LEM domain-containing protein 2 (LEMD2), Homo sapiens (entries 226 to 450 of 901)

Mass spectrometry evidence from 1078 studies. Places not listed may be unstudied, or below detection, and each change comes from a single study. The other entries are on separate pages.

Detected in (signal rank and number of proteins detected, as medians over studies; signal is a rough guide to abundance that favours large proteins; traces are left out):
* CaOV3 cells [no. 1700 of 5000 (1 study)]
* fibroblastic foci [no. 1300 of 2700 (1 study)]
* Huh7 cells (Homo sapiens with SARS coronavirus) [no. 2000 of 6500 (1 study)]
* brain microvascular endothelial cells [no. 1700 of 4900 (5 studies, 970 to 2200)]
* soleus muscle [no. 1700 of 4700 (2 studies)]
* foreskin fibroblasts [no. 1700 of 4900 (2 studies, 1600 to 1800)]
* bronchial epithelial cells [no. 1500 of 3600 (2 studies, 1100 to 1900)]
* jejunal enterocytes [no. 1900 of 6200 (1 study)]
* honeycomb cyst airway [no. 1500 of 3500 (1 study)]
* osteosarcoma cells [no. 2100 of 7100 (1 study)]
* umbilical vein endothelial cells [no. 1800 of 5400 (3 studies, 1500 to 2700)]
* A549-hACE2 cells (Homo sapiens with Severe acute respiratory syndrome coronavirus 2) [no. 2000 of 6700 (1 study)]
* lung tumor [no. 1700 of 4700 (5 studies, 940 to 2600)]
* Capan-2 cells [no. 1700 of 4900 (1 study)]
* induced neurons [no. 2200 of 7600 (3 studies, 1900 to 3400)]
* esophagus [no. 1900 of 5800 (3 studies, 1600 to 2000)]
* urinary bladder [no. 1700 of 4600 (1 study)]
* iPSC-derived astrocytes (Homo sapiens with JC polyomavirus) [no. 2200 of 7600 (1 study)]
* endometrium [no. 1600 of 4000 (1 study)]
* NCH82 cells [no. 1300 of 2600 (1 study)]
* KBM-7 cells [no. 2200 of 7500 (1 study)]
* enteroids [no. 2000 of 6300 (1 study)]
* Huh7 cells (Homo sapiens with Severe acute respiratory syndrome coronavirus 2) [no. 1900 of 5900 (2 studies, 1800 to 2100)]
* A549-hACE2 cells [no. 2000 of 6700 (1 study)]
* SNU-C5 cells (Homo sapiens with Escherichia coli) [no. 2400 of 9100 (1 study)]
* skeletal muscle fibers [no. 1200 of 2300 (2 studies, 930 to 1500)]
* T24 cells [no. 2200 of 7700 (2 studies, 2100 to 2300)]
* NB1 cells [no. 2300 of 8300 (2 studies, 1900 to 2700)]
* SKOV3-IP1 cells [no. 2000 of 6300 (1 study)]
* SK-MEL-2 cells [no. 2000 of 6600 (1 study)]
* bronchial epithelial cells (Homo sapiens with Severe acute respiratory syndrome-related coronavirus) [no. 1900 of 5400 (1 study)]
* jejunal enteroids [no. 2100 of 6700 (1 study)]
* LGG275 astrocytoma cells [no. 1800 of 5300 (1 study)]
* granulosa cells [no. 1600 of 4000 (4 studies, 1300 to 1800)]
* tumor [no. 2000 of 6200 (1 study)]
* iPSC-derived cortical neurons [no. 1900 of 5500 (2 studies, 1700 to 2000)]
* podocytes [no. 1400 of 2900 (1 study)]
* cardiac organoids [no. 1800 of 5200 (2 studies, 1800 to 1900)]
* trigeminal ganglion [no. 1200 of 2300 (1 study)]
* bone marrow mesenchymal progenitor cells [no. 1500 of 3500 (1 study)]
* intestinal organoid monolayers (Homo sapiens with microbial community) [no. 2000 of 6300 (1 study)]
* monocyte-derived macrophages [no. 1800 of 5000 (8 studies, middle half 1500 to 2100)]
* glioblastoma cells [no. 2200 of 7200 (3 studies, 1700 to 3600)]
* skin fibroblasts [no. 1700 of 4300 (8 studies, middle half 1600 to 1800)]
* SK-MEL-147 cells [no. 2300 of 8000 (1 study)]
* iPSC-derived cardiomyocytes [no. 1800 of 4600 (6 studies, 1400 to 3300)]
* THP-1 cells (Homo sapiens with Mycobacterium marinum) [no. 1400 of 3100 (1 study)]
* left atrial appendage [no. 1200 of 2200 (1 study)]
* NCI-H2030 cells [no. 1900 of 5600 (2 studies, 1900 to 2000)]
* skull bone marrow [no. 1700 of 4300 (1 study)]
* bladder cancer cell lines [no. 1800 of 4900 (1 study)]
* colorectal adenoma [no. 1900 of 5200 (2 studies, 1800 to 2000)]
* OVCAR-8 cells [no. 2100 of 6300 (2 studies, 730 to 3400)]
* HepG2 cells [no. 2000 of 5800 (21 studies, middle half 1700 to 2400)]
* neural stem cells [no. 2400 of 8400 (2 studies, 2100 to 2700)]
* OE33 cells [no. 1800 of 4600 (2 studies, 1600 to 1900)]
* bronchial epithelial cells (Homo sapiens with Severe acute respiratory syndrome coronavirus 2) [no. 1900 of 5400 (1 study)]
* urothelial tumoroids [no. 1600 of 3800 (1 study)]
* SH-SY5Y cells [no. 2300 of 7500 (12 studies, middle half 1800 to 2600)]
* leukemic stem/progenitor cells [no. 2300 of 7800 (1 study)]
* AC16 cells [no. 2100 of 6500 (2 studies, 2000 to 2200)]
* kidney cortex [no. 2100 of 6200 (1 study)]
* SNU-C5 cells [no. 2400 of 8000 (1 study)]
* A549 cells (Homo sapiens with Influenza A virus) [no. 2200 of 7100 (4 studies, 1500 to 2600)]
* liver metastasis [no. 2200 of 7000 (1 study)]
* left ventricle [no. 1900 of 5000 (5 studies, 1600 to 3200)]
* HSC-6 cells [no. 1500 of 3200 (1 study)]
* CD3+ T cells [no. 1500 of 3100 (1 study)]
* RD cells [no. 2300 of 7700 (2 studies, 1800 to 2900)]
* EOL-1 cells [no. 2000 of 5900 (1 study)]
* A1847 cells [no. 1800 of 4400 (1 study)]
* T-REx-293 cells [no. 2200 of 7100 (2 studies, 2100 to 2400)]
* differentiated neural progenitor cells [no. 2100 of 5900 (1 study)]
* RCC4 cells [no. 2100 of 6300 (1 study)]
* myotubes [no. 1600 of 3700 (2 studies, 1400 to 1900)]
* 22Rv1 cells [no. 1900 of 5200 (7 studies, 1200 to 3500)]
* hCMEC/D3 cells [no. 2000 of 5500 (2 studies, 1500 to 2500)]
* Jurkat cells [no. 2200 of 6700 (12 studies, middle half 2100 to 2800)]
* HFF-1 cells (Homo sapiens with Monkeypox virus) [no. 1500 of 3000 (1 study)]
* VL-17A cells [no. 2100 of 6100 (1 study)]
* JJN-3 cells [no. 2500 of 8400 (1 study)]
* JHOC-5 cells [no. 2200 of 6900 (2 studies)]
* iPSC-derived neuronal cells [no. 2400 of 7600 (1 study)]
* internal thoracic artery endothelial cells [no. 1500 of 3000 (1 study)]
* MKN45 cells [no. 1300 of 2400 (1 study)]
* anterior lens capsule [no. 2000 of 5500 (1 study)]
* NLF cells [no. 1600 of 3600 (1 study)]
* MCF-7 cells [no. 2200 of 6400 (21 studies, middle half 1900 to 2500)]
* kidney [no. 1800 of 4500 (3 studies, 1300 to 1900)]
* KM12C cells [no. 2200 of 6800 (1 study)]
* THP-1 cells [no. 1900 of 4600 (18 studies, middle half 1300 to 2200)]
* skin [no. 1600 of 3600 (8 studies, middle half 1500 to 1800)]
* heart left ventricle [no. 2000 of 5500 (3 studies, 1400 to 2700)]
* femoral artery [no. 1600 of 3600 (1 study)]
* fibroblasts [no. 2200 of 6800 (5 studies, 1300 to 2600)]
* head and neck squamous cell carcinoma tumor [no. 2600 of 9200 (1 study)]
* iPSC-derived neurons [no. 2300 of 6900 (5 studies, 2200 to 3200)]
* trophectoderm-like cells [no. 2600 of 8600 (1 study)]
* colorectal tumor [no. 2000 of 5100 (4 studies, 1700 to 2300)]
* KM12 cells [no. 2000 of 5500 (2 studies, 1400 to 2700)]
* bronchoalveolar lavage fluid [no. 1900 of 4600 (1 study)]
* HFF-1 cells [no. 1900 of 4700 (4 studies, 1600 to 2200)]
* kidney tubulointerstitium [no. 2300 of 6800 (1 study)]
* Ishikawa cells [no. 2300 of 6800 (1 study)]
* PeTa cells [no. 1700 of 3700 (1 study)]
* KG-1 cells [no. 2100 of 6000 (1 study)]
* memory T cells [no. 2100 of 5500 (1 study)]
* SK-OV-3 cells [no. 1800 of 4400 (4 studies, 1700 to 2300)]
* MRC-5 cells [no. 1900 of 4700 (2 studies, 1600 to 2200)]
* prostate cancer cells [no. 2600 of 8400 (2 studies, 1900 to 3200)]
* ACH-3P cells [no. 1400 of 2600 (1 study)]
* coronary artery endothelial cells [no. 1800 of 3900 (2 studies, 1300 to 2200)]
* fibroblasts (Homo sapiens with Human betaherpesvirus 5) [no. 2300 of 6900 (1 study)]
* UPMD2 cells [no. 1600 of 3200 (1 study)]
* microglia [no. 2400 of 7200 (1 study)]
* dermal lymphatic endothelial cells [no. 1900 of 4600 (1 study)]
* A549 cells (Homo sapiens with Simian adenovirus Y25 with Severe acute respiratory syndrome coronavirus 2) [no. 2300 of 6400 (1 study)]
* MEL202 R625G-DEG cells [no. 2500 of 7900 (1 study)]
* MOLT-4 cells [no. 2100 of 5600 (2 studies, 1800 to 2400)]
* KM12SM cells [no. 2300 of 6700 (1 study)]
* iPSC-derived cardiac cells [no. 2300 of 6800 (1 study)]
* BeWo b30 cells [no. 1800 of 4000 (1 study)]
* patient-derived glioblastoma cells [no. 1800 of 4100 (1 study)]
* blood [no. 1700 of 3400 (1 study)]
* induced pluripotent stem cells [no. 2500 of 7700 (15 studies, middle half 2200 to 3000)]
* cholangiocytes [no. 2500 of 7500 (1 study)]
* amniotic fluid cells [no. 1500 of 2700 (1 study)]
* rectal cancer [no. 1800 of 4000 (1 study)]
* A549 cells (Homo sapiens with Human adenovirus C serotype 5) [no. 2200 of 5600 (1 study)]
* naive pluripotent stem cells [no. 1900 of 4300 (1 study)]
* 1BR3-hTERT cells [no. 2500 of 7400 (1 study)]
* telencephalic organoids [no. 2200 of 5900 (1 study)]
* fibroblasts (Homo sapiens with Murine respirovirus) [no. 2500 of 7300 (1 study)]
* exocrine pancreas parenchyma [no. 1400 of 2500 (1 study)]
* muscle-tendon tissue [no. 1600 of 3000 (1 study)]
* NCI-H1568 cells [no. 2500 of 7200 (1 study)]
* coronary artery smooth muscle cells [no. 1700 of 3600 (2 studies, 1700 to 1800)]
* BLM cells [no. 2600 of 7700 (1 study)]
* OMM2.5 cells [no. 1700 of 3400 (1 study)]
* intermediate monocytes [no. 1900 of 4100 (1 study)]
* hTERT-BJ-5ta fibroblasts [no. 1400 of 2300 (1 study)]
* colon [no. 1900 of 4400 (5 studies, 1600 to 2100)]
* PC-3 cells [no. 2200 of 5800 (10 studies, middle half 2100 to 2400)]
* OCI-Ly1 cells [no. 2600 of 7900 (1 study)]
* colon mucosa [no. 2000 of 4600 (2 studies, 1900 to 2100)]
* RT-112 cells [no. 1500 of 2600 (2 studies, 1300 to 1700)]
* Huh7 cells (Homo sapiens with MERS coronavirus) [no. 2400 of 6900 (1 study)]
* conventional CD4+ T cells [no. 1600 of 3000 (1 study)]
* NIH:OVCAR-3 cells [no. 2100 of 4900 (1 study)]
* skin organoid epidermis [no. 2500 of 7100 (1 study)]
* ML-2 cells [no. 2300 of 5800 (1 study)]
* trophoblast stem cells [no. 2200 of 5200 (2 studies, 2100 to 2200)]
* PL-21 cells [no. 2300 of 5700 (1 study)]
* U937 cells [no. 2300 of 5800 (5 studies, 1800 to 2900)]
* subcutaneous adipose tissue [no. 2100 of 4800 (2 studies, 1900 to 2200)]
* NB4 cells [no. 2100 of 4900 (2 studies, 1800 to 2400)]
* mature monocyte-derived dendritic cells (Homo sapiens with human herpesvirus 1) [no. 1800 of 3800 (1 study)]
* H1299 cells [no. 2600 of 7300 (3 studies, 2400 to 2800)]
* peripheral blood AML blasts [no. 2200 of 5500 (1 study)]
* HT-1080 cells [no. 2100 of 5000 (5 studies, 2000 to 2600)]
* cortical plate [no. 1500 of 2600 (1 study)]
* cervical squamous cell carcinoma cells [no. 2400 of 6300 (1 study)]
* kidney organoids [no. 1900 of 3800 (2 studies, 1600 to 2200)]
* HK-2 cells [no. 2100 of 4600 (2 studies, 1400 to 2700)]
* white matter [no. 1700 of 3100 (2 studies, 1100 to 2300)]
* HEK293 cells [no. 2500 of 6800 (36 studies, middle half 2100 to 3000)]
* mobilized peripheral blood CD34+ cells [no. 2800 of 8300 (1 study)]
* nasal mucosa [no. 1900 of 4000 (1 study)]
* limbal epithelial stem cells [no. 1900 of 4100 (1 study)]
* pancreatic islets [no. 2100 of 4700 (3 studies, 1600 to 2100)]
* A431 cells [no. 2700 of 8000 (2 studies, 2000 to 3500)]
* brown adipocytes [no. 1700 of 3100 (1 study)]
* germinal vesicle oocytes [no. 2400 of 6000 (1 study)]
* AML blasts [no. 2300 of 5800 (2 studies, 2100 to 2500)]
* cerebral organoids [no. 2400 of 6100 (6 studies, 1800 to 3000)]
* Mast97 cells [no. 2900 of 8700 (1 study)]
* HPAF-II cells [no. 2100 of 4900 (1 study)]
* exocrine pancreas [no. 2300 of 5800 (2 studies, 1900 to 2700)]
* iPSC-derived macrophages [no. 2100 of 4500 (4 studies, 1600 to 2500)]
* keratinocytes [no. 1900 of 4000 (5 studies, 600 to 2900)]
* monocytes [no. 1800 of 3400 (2 studies, 1600 to 2000)]
* LS180 cells [no. 3200 of 11000 (1 study)]
* A549 cells [no. 2500 of 6500 (24 studies, middle half 2000 to 3100)]
* U2OS cells [no. 2500 of 6600 (13 studies, middle half 2300 to 3400)]
* Mono-Mac-6 cells [no. 2400 of 6000 (1 study)]
* MAST109 cells [no. 2900 of 8700 (1 study)]
* myocardium [no. 2400 of 6000 (1 study)]
* ME-1 cells [no. 2400 of 5800 (1 study)]
* Tig120 fibroblasts [no. 1800 of 3500 (1 study)]
* NT2 cells [no. 2400 of 6100 (2 studies, 1500 to 3400)]
* bone marrow mesenchymal stem cells [no. 2300 of 5500 (2 studies, 2200 to 2400)]
* hepatocytes [no. 2200 of 4800 (4 studies, 2000 to 3000)]
* HaCaT cells [no. 2400 of 5800 (5 studies, 960 to 3200)]
* pluripotent stem cells [no. 2400 of 5600 (1 study)]
* mature monocyte-derived dendritic cells [no. 1900 of 3800 (1 study)]
* meibomian gland carcinoma cells [no. 1900 of 3800 (1 study)]
* OKF6/TERT1 cells [no. 2000 of 4100 (1 study)]
* 2-cell embryo [no. 2500 of 6100 (1 study)]
* skeletal muscle [no. 1800 of 3200 (7 studies, 1300 to 2500)]
* WM239A cells [no. 2700 of 7200 (1 study)]
* LM2 cells [no. 2700 of 7400 (1 study)]
* BE(2)-C cells [no. 2300 of 5400 (2 studies, 2000 to 2700)]
* macrophages [no. 1900 of 3600 (2 studies, 1500 to 2300)]
* MOLM-13 cells [no. 2400 of 5800 (3 studies, 2400 to 2800)]
* EA.hy926 cells [no. 2800 of 7900 (2 studies, 1900 to 3700)]
* HFE145 cells [no. 1600 of 2400 (1 study)]
* SF188 cells [no. 1700 of 2800 (1 study)]
* A549 cells (Homo sapiens with Influenza B virus) [no. 2300 of 5300 (1 study)]
* C-28/I2 cells [no. 2000 of 3800 (1 study)]
* LX-2 cells [no. 2700 of 7300 (2 studies, 1800 to 3700)]
* fibroblasts (Homo sapiens with human cytomegalovirus) [no. 2600 of 6600 (1 study)]
* MM6 cells [no. 2500 of 5900 (1 study)]
* naive T cells [no. 2400 of 5400 (1 study)]
* pancreatic duct-like organoids [no. 2300 of 5200 (2 studies, 1600 to 3000)]
* right atrial appendage [no. 2000 of 3900 (1 study)]
* HFFF-TERT fibroblasts (Homo sapiens with Human betaherpesvirus 5) [no. 2700 of 7000 (2 studies, 2700 to 2800)]
* DKFZ-BT66 cells [no. 2500 of 5700 (1 study)]
* SK-BR-3 cells [no. 2400 of 5700 (2 studies, 1000 to 3800)]
* NCI-H1975 cells [no. 2900 of 7900 (1 study)]
* HBEC3-KT cells [no. 2200 of 4600 (1 study)]
* GSC456 glioblastoma stem cells [no. 2700 of 7000 (1 study)]
* SK-N-BE(2) cells (Homo sapiens with Human alphaherpesvirus 3) [no. 2400 of 5600 (1 study)]
* MKL-1 cells (Homo sapiens with Merkel cell polyomavirus) [no. 2000 of 3900 (1 study)]
* HaCaT cells (Homo sapiens with Human alphaherpesvirus 1) [no. 2500 of 5800 (1 study)]
* hTERT RPE-1 cells [no. 2900 of 7800 (2 studies, 2300 to 3400)]